## Small ribosomal subunit protein cS22 (PSRP2), Arabidopsis thaliana

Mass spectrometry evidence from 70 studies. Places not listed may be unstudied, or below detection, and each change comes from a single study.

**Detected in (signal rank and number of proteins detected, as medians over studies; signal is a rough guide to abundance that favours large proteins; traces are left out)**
  rosette  rank 200 of 3100 (4 studies, 160 to 290)
  shoot  rank 340 of 4100 (6 studies, 160 to 1700)
  leaf  rank 250 of 2100 (17 studies, middle half 160 to 430)
  seedling  rank 340 of 3800 (21 studies, middle half 190 to 510)
  seedling (Arabidopsis thaliana with Actinacidiphila cocklensis)  rank 290 of 2400 (1 study)
  whole plant  rank 430 of 4600 (5 studies, 120 to 590)
  seedling (Arabidopsis thaliana with Actinacidiphila bryophytorum)  rank 320 of 2400 (1 study)
  leaf epidermis  rank 1200 of 3700 (1 study)
  leaf epidermis (Arabidopsis thaliana with Fusarium graminearum)  rank 1300 of 3600 (1 study)
  seed  rank 1700 of 4600 (2 studies, 840 to 2500)
  dry seed  rank 1500 of 2800 (1 study)
  cell suspension culture  rank 2100 of 4800 (1 study)
  mature pollen  rank 2200 of 3700 (1 study)
  cultured cells  rank 2300 of 3500 (1 study)

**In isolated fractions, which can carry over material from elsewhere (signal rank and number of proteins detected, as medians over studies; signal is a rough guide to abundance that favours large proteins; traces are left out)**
  seedling, heat-stable proteome  rank 46 of 650 (1 study)
  chloroplasts  rank 270 of 3700 (1 study)
  thylakoid, stroma lamellae  rank 110 of 410 (1 study)
  leaf, thylakoid membranes  rank 200 of 1100 (3 studies, 160 to 210)
  germinating seed, heat-stable proteome  rank 140 of 490 (1 study)
  rosette, apoplast  rank 190 of 820 (1 study)
  leaf, membranes  rank 510 of 2600 (1 study)
  shoot, thylakoids  rank 700 of 2600 (1 study)
  seed, monosomes  rank 1300 of 6300 (1 study)
  seed, polysomes  rank 1400 of 5300 (1 study)

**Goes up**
  48 h vs 26 h after imbibition — seeds of Arabidopsis thaliana Col-0 — 7.8x (n=3)
  72 h vs 48 h after imbibition — seeds of Arabidopsis thaliana Col-0 — 5.2x (n=3)
  imbibed (48 h) vs after-ripened seeds, monosomal fraction — seeds of Arabidopsis thaliana accession Col-0 — 4.8x (n=3)
  clpc1 mutant vs wild type — seedlings of Arabidopsis thaliana Col-0 — 2x (n=3)
  24 h white light vs 0 h (etiolated) — whole seedlings of Arabidopsis thaliana Col-0 grown 3 days in the dark — 1.8x (n=3)
  72 h white light vs 0 h (etiolated) — whole seedlings of Arabidopsis thaliana Col-0 grown 3 days in the dark — 1.7x (n=3)
  96 h white light vs 0 h (etiolated) — whole seedlings of Arabidopsis thaliana Col-0 grown 3 days in the dark — 1.9x (n=3)
  light-grown vs dark-grown — Arabidopsis thaliana cell suspension cultures — 1.9x (n=4)

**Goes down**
  iron deficiency vs control — rosette leaves of hydroponically grown Arabidopsis thaliana Col-0 plants — 1.7x (n=4)
  simultaneous copper and iron deficiency vs control — rosette leaves of hydroponically grown Arabidopsis thaliana Col-0 plants — 1.8x (n=4)
  cold acclimation vs non-acclimated — apoplastic cell wall-associated proteins extracted with CaCl2 from rosettes of Arabidopsis thaliana accession Col-0 — 1.6x (n=4)
  Cvi-0 vs Col-0, imbibed seeds, monosomal fraction — seeds of Arabidopsis thaliana accession Cvi-0 vs seeds of Arabidopsis thaliana accession Col-0 — 6.9x (n=3)
  Cvi-0 vs Col-0, imbibed seeds, polysomal fraction — seeds of Arabidopsis thaliana accession Cvi-0 vs seeds of Arabidopsis thaliana accession Col-0 — 3.8x (n=3)
  bpg2-2 mutant vs wild type — 3-day-old Arabidopsis thaliana seedlings — 2.3x (n=3)
  bpg2 mutant with heterozygous uS10c deletion vs wild type — 3-day-old Arabidopsis thaliana seedlings — 3.8x (n=3)
  150 mM NaCl for 2 days vs untreated, in Col-0 — seedlings of Arabidopsis thaliana Col-0 — 2.8x (n=3)
  lincomycin vs untreated, in Col-0 — 6-day-old Arabidopsis thaliana Col-0 seedlings — 3.7x (n=3)
  lincomycin vs untreated, in gun1-102 mutant — 6-day-old Arabidopsis thaliana gun1-102 mutant seedlings — 4.7x (n=3)
  var1-1 mutant vs wild type, under cold stress at 12 °C — whole Arabidopsis thaliana plants — 1.6x (n=3)
  nitrogen starvation vs control with nitrogen — Arabidopsis thaliana Col-0 plants — 3x (n=4)
  carbon starvation vs control with carbon, in atg5 knockout — Arabidopsis thaliana plants — 1.8x (n=4)
  nitrogen starvation vs control with nitrogen, in atg5 knockout — Arabidopsis thaliana plants — 4.8x (n=4)
  nitrogen starvation vs control with nitrogen, in atg7 knockout — Arabidopsis thaliana plants — 4.6x (n=4)
  nitrogen starvation vs control with nitrogen, in atg8 nine-gene mutant — Arabidopsis thaliana plants — 3.7x (n=4)

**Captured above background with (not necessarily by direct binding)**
  UV crosslinked vs non-crosslinked oligo(dT) capture — oligo(dT) RNA interactome capture pull-downs from leaves of mature Arabidopsis thaliana Col-0 plants — 13x (n=4)
  GFP-FREE1 pull-down vs GFP alone — anti-GFP pull-downs from Arabidopsis thaliana seedlings — quantified only in GFP-FREE1 (n=3)